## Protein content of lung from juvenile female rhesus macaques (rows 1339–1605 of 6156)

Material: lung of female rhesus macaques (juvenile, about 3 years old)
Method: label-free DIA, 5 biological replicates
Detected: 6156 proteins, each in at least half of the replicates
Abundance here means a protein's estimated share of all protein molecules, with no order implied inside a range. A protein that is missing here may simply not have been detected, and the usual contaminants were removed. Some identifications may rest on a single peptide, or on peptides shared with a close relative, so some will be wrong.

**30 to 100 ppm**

| gene or accession | accession | description |
| --- | --- | --- |
| A0A0H4LDU5 | A0A0H4LDU5 | Immunglobulin light chain variable region |
| A0A0H4LHJ3 | A0A0H4LHJ3 | Immunglobulin light chain variable region |
| A0A0H4LVA9 | A0A0H4LVA9 | Immunglobulin light chain variable region |
| A0A1D5Q043 | A0A1D5Q043 |  |
| A0A1D5Q2E7 | A0A1D5Q2E7 |  |
| A0A1D5Q4D0 | A0A1D5Q4D0 |  |
| A0A1D5Q4R2 | A0A1D5Q4R2 |  |
| A0A1D5Q582 | A0A1D5Q582 |  |
| A0A1D5Q5K9 | A0A1D5Q5K9 |  |
| A0A1D5Q6M9 | A0A1D5Q6M9 |  |
| A0A1D5Q8W3 | A0A1D5Q8W3 |  |
| A0A1D5QA53 | A0A1D5QA53 |  |
| A0A1D5QEI2 | A0A1D5QEI2 |  |
| A0A1D5QEL7 | A0A1D5QEL7 |  |
| A0A1D5QFB9 | A0A1D5QFB9 |  |
| A0A1D5QG24 | A0A1D5QG24 |  |
| A0A1D5QG32 | A0A1D5QG32 |  |
| A0A1D5QMF5 | A0A1D5QMF5 |  |
| A0A1D5QN08 | A0A1D5QN08 |  |
| A0A1D5QTK4 | A0A1D5QTK4 |  |
| A0A1D5QUZ8 | A0A1D5QUZ8 |  |
| A0A1D5R044 | A0A1D5R044 |  |
| A0A1D5R3L5 | A0A1D5R3L5 |  |
| A0A1D5R5M1 | A0A1D5R5M1 |  |
| A0A1D5R8D1 | A0A1D5R8D1 |  |
| A0A1D5RAI3 | A0A1D5RAI3 |  |
| A0A1D5RAM0 | A0A1D5RAM0 |  |
| A0A1D5RAM7 | A0A1D5RAM7 |  |
| A0A1D5RC58 | A0A1D5RC58 |  |
| A0A1D5RG34 | A0A1D5RG34 |  |
| A0A1D5RGJ6 | A0A1D5RGJ6 |  |
| A0A1D5RGV4 | A0A1D5RGV4 |  |
| A0A1D5RIA2 | A0A1D5RIA2 |  |
| A0A1D5RL54 | A0A1D5RL54 |  |
| A0A1Z2TI00 | A0A1Z2TI00 | Immunglobulin light chain variable region |
| ACSS3 | F6T734 | Acyl-CoA synthetase short-chain family member 3, mitochondrial |
| ACTL6A | A0A1D5QJ60 | Actin-like protein 6A |
| ADGRL2 | F7H6I9 | Adhesion G protein-coupled receptor L2 |
| ADISSP | F7HNY8 | Adipose-secreted signaling protein |
| AHNAK2 | H9FCV7 | Protein AHNAK2 |
| AKR7L | F7FSG0 | Aldo-keto reductase family 7, member A2 (aflatoxin aldehyde reductase) |
| AP1M1 | F7AVN6 | AP-1 complex subunit mu-1 |
| APEX1 | F7GIK6 | DNA repair nuclease/redox regulator APEX1 |
| ARPC1A | H9FNS7 | Actin-related protein 2/3 complex subunit |
| ATL3 | H9FSM0 | Atlastin GTPase 3 |
| ATP2B4 | F7HU61 | Calcium-transporting ATPase |
| ATP6V1E1 | A0A1D5Q5L0 | ATPase H+ transporting V1 subunit E1 |
| ATP8 | A0A088CE98 | ATP synthase complex subunit 8 |
| C1H1orf174 | F6WID9 | Chromosome 1 C1orf174 homolog |
| CAMK2D | F6UHD3 | calcium/calmodulin-dependent protein kinase |
| CCAR2 | F6RJW4 | Cell cycle and apoptosis regulator 2 |
| CCDC22 | F7FCZ3 | Coiled-coil domain-containing protein 22 |
| CCDC92 | F7HJR6 | Coiled-coil domain containing 92 |
| CD177 | F7H098 | CD177 molecule |
| CD38 | F6QEE7 | ADP-ribosyl cyclase/cyclic ADP-ribose hydrolase 1 |
| CD74 | F7E9S4 | Ia antigen-associated invariant chain |
| CDKN1B | A0A1D5RC88 | Cyclin-dependent kinase inhibitor 1B |
| CFH | H9H3P6 | Complement factor H |
| CLNS1A | A0A1D5QSS3 | Methylosome subunit pICln |
| COPG1 | H9FRE4 | Coatomer subunit gamma |
| COPS4 | A0A1D5Q7W7 | COP9 signalosome complex subunit 4 |
| COX6C | F7HLV2 | Cytochrome c oxidase subunit 6C |
| CPA3 | F7GFE7 | Carboxypeptidase A3 |
| CPNE8 | A0A1D5QVL9 | Copine 8 |
| CPVL | F6WTX1 | Carboxypeptidase |
| CRELD1 | F7HJU7 | protein disulfide-isomerase |
| CRTAC1 | A0A1D5R323 | Cartilage acidic protein 1 |
| CRYL1 | F6S471 | L-gulonate 3-dehydrogenase |
| CST3 | O19092 | Cystatin-C |
| CYB5A | A0A1D5Q2B7 | Cytochrome b5 |
| CYP4B1 | F7GR86 | Cytochrome P450 family 4 subfamily B member 1 |
| CYRIB | F6YP94 | CYFIP related Rac1 interactor B |
| DCTN1 | A0A1D5R4E5 | Dynactin subunit 1 |
| DERL1 | A0A1D5QL17 | Derlin |
| DHODH | A0A1D5QVL7 | Haptoglobin |
| DOCK11 | F7D237 | Dedicator of cytokinesis 11 |
| DOCK6 | F7HJN8 | Dedicator of cytokinesis 6 |
| EDF1 | F7DDM7 | Endothelial differentiation-related factor 1 |
| EFTUD2 | G7NIZ0 | 116 kDa U5 small nuclear ribonucleoprotein component |
| EGK_00495 | G7MI80 | KH domain-containing, RNA-binding, signal transduction-associated protein 1 |
| EGK_01033 | G7MIC5 | Syntaxin-binding protein 3 |
| EGK_01782 | G7MEW5 | Chitotriosidase-1 |
| EGK_02851 | G7N3D7 | Ig-like domain-containing protein |
| EGK_04898 | G7N962 | Alkaline phosphatase |
| EGK_07498 | G7NEX7 | Endoplasmic reticulum resident protein 44 |
| EGK_08981 | G7NGQ0 | Lethal giant larvae homologue 2 domain-containing protein |
| EGK_09570 | G7NKG1 | Rho-associated protein kinase 1 |
| EGK_10541 | G7NMV9 | Large ribosomal subunit protein P1 |
| EGK_10563 | G7NMX7 | 26S proteasome non-ATPase regulatory subunit 8 |
| EGK_17064 | G7MVQ9 | Sarcoglycan delta |
| EGK_17292 | G7MW84 | Zona occludens protein 1 |
| EGK_18389 | G7MYU3 | Acylphosphatase |
| EGK_19693 | G7N228 | Mannose-binding protein C |
| EGK_19765 | G7N293 | small monomeric GTPase |
| EGK_20722 | G7NSF2 | Ku domain-containing protein |
| EGK_21453 | G8F172 | Ig-like domain-containing protein |
| EGK_21465 | G8F175 | Large ribosomal subunit protein eL33 |
| EIF3B | F6RP77 | Eukaryotic translation initiation factor 3 subunit B |
| EIF3F | F6V6M4 | Eukaryotic translation initiation factor 3 subunit F |
| EIF6 | G7N4Z7 | Eukaryotic translation initiation factor 6 |
| EPB41L1 | F6PK61 | Erythrocyte membrane protein band 4.1 like 1 |
| ERGIC1 | F6V773 | Endoplasmic reticulum-Golgi intermediate compartment protein |
| F6PV37 | F6PV37 |  |
| F6QDA6 | F6QDA6 |  |
| F6R3N5 | F6R3N5 |  |
| F6RPS6 | F6RPS6 |  |
| F6SF81 | F6SF81 |  |
| F6SI61 | F6SI61 |  |
| F6XY31 | F6XY31 |  |
| F6Z6Q9 | F6Z6Q9 |  |
| F7ALX8 | F7ALX8 |  |
| F7BZB2 | F7BZB2 |  |
| F7D0N2 | F7D0N2 |  |
| F7DQQ2 | F7DQQ2 |  |
| F7ESV5 | F7ESV5 |  |
| F7FLE8 | F7FLE8 |  |
| F7GME2 | F7GME2 |  |
| F7GZB2 | F7GZB2 |  |
| F7H4H9 | F7H4H9 |  |
| F7HKR1 | F7HKR1 |  |
| FARP1 | G7NJI7 | FERM, ARHGEF and pleckstrin domain-containing protein 1 |
| FLII | H9FRR8 | Protein flightless-1 homolog |
| FUBP3 | H9ETL7 | Far upstream element-binding protein 3 |
| FUCA1 | F6Z3H3 | Tissue alpha-L-fucosidase |
| GARS1 | H9FSS9 | Glycine--tRNA ligase |
| GBE1 | A0A1D5R8L3 | 1,4-alpha-glucan-branching enzyme |
| GET3 | A0A1D5QW63 | Guided entry of tail-anchored proteins factor 3, ATPase |
| GRB2 | G7NGP6 | Growth factor receptor-bound protein 2 |
| GSTM3 | F7H5D7 | Glutathione S-transferase |
| GTF2I | A0A1D5Q4U1 | General transcription factor II-I |
| H1FX | H9YV41 | Histone H1x |
| H9FN79 | H9FN79 |  |
| HACD3 | A0A1D5QW53 | Very-long-chain (3R)-3-hydroxyacyl-CoA dehydratase |
| HARS1 | G7MUZ2 | Histidine--tRNA ligase, cytoplasmic |
| HEXA | F7GQ07 | Beta-hexosaminidase |
| HINT2 | F7GRL0 | Histidine triad nucleotide binding protein 2 |
| HSDL2 | G7NEH8 | Hydroxysteroid dehydrogenase-like protein 2 |
| HSPA4 | A0A1D5QUV8 | Heat shock 70 kDa protein 4 |
| I0FHL1 | I0FHL1 |  |
| I2CYY2 | I2CYY2 |  |
| IAH1 | F7EV90 | Isoamyl acetate-hydrolyzing esterase 1 homolog |
| IARS | H9EVI5 | Isoleucine--tRNA ligase, cytoplasmic |
| IMMT | H9ESC3 | MICOS complex subunit MIC60 |
| ISOC1 | H9ESJ6 | Isochorismatase domain-containing protein 1 |
| ISYNA1 | F6Z5Z5 | Inositol-3-phosphate synthase 1 |
| KARS | F6TVH1 | Lysine--tRNA ligase |
| KNG1 | F6SG43 | Kininogen 1 |
| LAMTOR3 | G7MTI2 | Ragulator complex protein LAMTOR3 |
| LBR | F7EBC6 | Delta(14)-sterol reductase LBR |
| LMOD1 | F6TZ47 | Leiomodin-1 |
| LRRC57 | F7G5L7 | Leucine-rich repeat-containing protein 57 |
| LRRC59 | F7HBZ3 | Leucine-rich repeat-containing protein 59 |
| LSM3 | F7DGD8 | U6 snRNA-associated Sm-like protein LSm3 |
| LTBP2 | F7DH92 | Latent-transforming growth factor beta-binding protein 2 |
| LXN | F7C1T0 | Latexin |
| MAP2 | F6Y384 | Microtubule-associated protein |
| MAT2B | F6RZ93 | Methionine adenosyltransferase 2 subunit beta |
| MPDU1 | F6ZDI5 | Mannose-P-dolichol utilization defect 1 protein |
| MRPL10 | F7DIB5 | Large ribosomal subunit protein uL10m |
| NAAA | F6V4H4 | N-acylethanolamine-hydrolyzing acid amidase |
| NAPRT | F7GRT0 | Nicotinate phosphoribosyltransferase |
| NARS1 | A0A1D5QCG7 | Asparagine--tRNA ligase, cytoplasmic |
| NDUFA13 | I0FJX5 | NADH dehydrogenase [ubiquinone] 1 alpha subcomplex subunit 13 |
| NDUFA5 | I0FJB7 | NADH dehydrogenase [ubiquinone] 1 alpha subcomplex subunit 5 |
| NHLRC2 | A0A1D5QBG4 | NHL repeat-containing protein 2 |
| NIPSNAP1 | H9G114 | Nipsnap homolog 1 |
| OGDHL | A0A1D5R128 | 2-oxoglutarate dehydrogenase-like, mitochondrial |
| OPA3 | I2CXP2 | Optic atrophy 3 protein isoform b |
| OSTF1 | F7D3T7 | Osteoclast-stimulating factor 1 |
| PABPC4 | F6QKA5 | Polyadenylate-binding protein |
| PAK2 | F7GWI2 | non-specific serine/threonine protein kinase |
| PDAP1 | F7BKG0 | PDGFA associated protein 1 |
| PDCD5 | F6S8R2 | Programmed cell death protein 5 |
| PFKL | H9FVT0 | ATP-dependent 6-phosphofructokinase |
| PICALM | F7B1V4 | Phosphatidylinositol-binding clathrin assembly protein |
| PKLR | F7FI39 | Pyruvate kinase |
| PLCD1 | I0FHZ5 | Phosphoinositide phospholipase C |
| PLXDC2 | F6SH47 | Plexin domain containing 2 |
| PODN | F6SJS8 | Podocan |
| POLR2M | F7GTM4 | Myocardial zonula adherens protein |
| PPP1R2 | F6T1H7 | Protein phosphatase 1 regulatory inhibitor subunit 2 |
| PPP2R2A | A0A1D5Q7K8 | Serine/threonine-protein phosphatase 2A 55 kDa regulatory subunit B |
| PPP5C | F6XI05 | Serine/threonine-protein phosphatase |
| PRPF8 | G7NHM1 | Pre-mRNA-processing-splicing factor 8 |
| PSMB4 | F7H4P3 | Proteasome subunit beta |
| PSMB8 | F7GFK7 | Proteasome subunit beta |
| PSMD14 | A0A1D5Q405 | 26S proteasome non-ATPase regulatory subunit 14 |
| PSME2 | F7FF43 | Proteasome activator complex subunit 2 |
| PTPRC | A0A1D5Q7H1 | Receptor-type tyrosine-protein phosphatase C |
| PXN | F7HRI5 | Paxillin |
| RAB22A | F7H676 | RAB22A, member RAS onco family |
| RAB8A | F7AVY7 | small monomeric GTPase |
| RAD21 | F6UCA9 | RAD21 cohesin complex component |
| RAI14 | A0A1D5Q300 | Retinoic acid induced 14 |
| RASAL2 | G7MFE7 | Ras GTPase-activating protein nGAP isoform 2 |
| RBBP4 | A0A1D5RC03 | RB binding protein 4, chromatin remodeling factor |
| RBBP9 | A0A1D5QWQ3 | Serine hydrolase RBBP9 |
| RCC1 | F7H672 | Regulator of chromosome condensation |
| RECQL | F7G353 | ATP-dependent DNA helicase |
| RGN | F7CQV0 | Regucalcin |
| RNASE3 | H9YUW6 | Eosinophil cationic protein |
| SDHB | A0A1D5QLV3 | Succinate dehydrogenase [ubiquinone] iron-sulfur subunit, mitochondrial |
| SEC23B | G7N322 | Protein transport protein SEC23 |
| SEPHS1 | H9Z6J2 | Selenide, water dikinase 1 |
| SF3A3 | G7MFY2 | Splicing factor 3A subunit 3 |
| SH3BP1 | F6QUV4 | SH3 domain binding protein 1 |
| SLC44A1 | A0A1D5Q3K6 | Choline transporter-like protein |
| SNAP23 | A0A1D5QYR9 | Synaptosomal-associated protein |
| SNTB2 | H9FLV0 | Beta-2-syntrophin |
| SNX9 | A0A1D5QX94 | Sorting nexin |
| SPCS2 | F7GCF5 | Signal peptidase complex subunit 2 |
| SPR | F6YUE9 | Sepiapterin reductase |
| SPTB | A0A1D5Q6B2 | Spectrin beta chain |
| SSPN | A0A1D5R6U4 | Sarcospan |
| STK24 | F7H3J5 | Serine/threonine-protein kinase 24 |
| SUN2 | H9FSI8 | SUN domain-containing protein 2 isoform b |
| SWAP70 | F7HJZ8 | Switch-associated protein 70 |
| TFG | F7HHW2 | Protein TFG isoform 1 |
| TMEM33 | F7H2H1 | Transmembrane protein 33 |
| TPPP | F6YD17 | Tubulin polymerization-promoting protein |
| TWF1 | A0A1D5Q8A4 | Twinfilin-1 |
| TWF2 | F6UZG1 | Twinfilin actin binding protein 2 |
| UBA2 | F6TLE0 | SUMO-activating enzyme subunit 2 |
| UBE2M | F6Z6D4 | NEDD8-conjugating enzyme UBC12 |
| UFC1 | H9ELX9 | Ubiquitin-fold modifier-conjugating enzyme 1 |
| UFD1 | F6SHL7 | Ubiquitin recognition factor in ER associated degradation 1 |
| USP14 | A0A1D5QG07 | Ubiquitin carboxyl-terminal hydrolase |
| VARS1 | G7MRK4 | Valine--tRNA ligase |
| VPS26C | G7MMS9 | Vacuolar protein sorting-associated protein 26C |
| VPS4B | A0A1D5RI68 | vesicle-fusing ATPase |
| WASF2 | F7E520 | Wiskott-Aldrich syndrome protein family member |
| WFDC2 | F7HII8 | WAP four-disulfide core domain protein 2 |
| WFS1 | F6Z3A4 | Wolframin |
| YARS1 | G7MI96 | Tyrosine--tRNA ligase |

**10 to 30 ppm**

| gene or accession | accession | protein name |
| --- | --- | --- |
| A0A1D5QVI4 | A0A1D5QVI4 |  |
| A0A1D5QWM5 | A0A1D5QWM5 |  |
| ACAT2 | F6TAZ6 | Acetyl-CoA acetyltransferase 2 |
| AFDN | F7HG07 | Afadin |
| APOB | A0A1D5QKX6 | Apolipoprotein B-100 |
| CAMK2G | H9G0A2 | calcium/calmodulin-dependent protein kinase |
| ECHDC1 | F7GUC9 | Ethylmalonyl-CoA decarboxylase |
| EGK_06487 | G7NDX2 | Eukaryotic translation initiation factor 4 gamma 2 |
| EGK_10759 | G7NMY2 | Vasodilator-stimulated phosphoprotein |
| EGK_17525 | G7MXJ1 | Paracingulin |
| EIF3D | A0A1D5Q459 | Eukaryotic translation initiation factor 3 subunit D |
| ENSA | A0A1D5QWW1 | Alpha-endosulfine |
| F7GSN5 | F7GSN5 |  |
| G7NGQ8 | G7NGQ8 |  |
| GSTK1 | A0A1D5QY04 | Glutathione S-transferase kappa |
| HSPB8 | F7HTN7 | Heat shock protein beta-8 |
| ITGA5 | F7GXE0 | Integrin alpha-5 |
| LGALS3BP | H9FUB4 | Galectin-3-binding protein |
| MYL10 | A0A1D5QYG0 | Myosin light chain 10 |
| NDUFS5 | H9FMQ9 | NADH dehydrogenase [ubiquinone] iron-sulfur protein 5 |
| NECAP2 | F7G2X8 | NECAP endocytosis associated 2 |
| NMRAL1 | F7D894 | NmrA-like family domain-containing protein 1 |
| PDIA5 | G7MKK4 | Protein disulfide-isomerase A5 |
| PLPP3 | F6WFB2 | Phospholipid phosphatase 3 |
| PPBP | F6SCP6 | C-X-C motif chemokine |
| PRDX4 | H9ER83 | thioredoxin-dependent peroxiredoxin |
| PRKAA1 | F7HR71 | 5'-AMP-activated protein kinase catalytic subunit alpha-1 |
| PSMD11 | G7NGU5 | 26S proteasome non-ATPase regulatory subunit 11 |
| RNF144A | G7NB84 | E3 ubiquitin-protein ligase RNF144A |
| SAFB2 | H9G2A7 | Scaffold attachment factor B2 |
| SLC25A12 | F7F2U3 | Calcium-binding mitochondrial carrier protein Aralar1 |
| SRRM2 | A0A1D5RIX1 | Serine/arginine repetitive matrix 2 |
| SSRP1 | F7E0V3 | FACT complex subunit SSRP1 |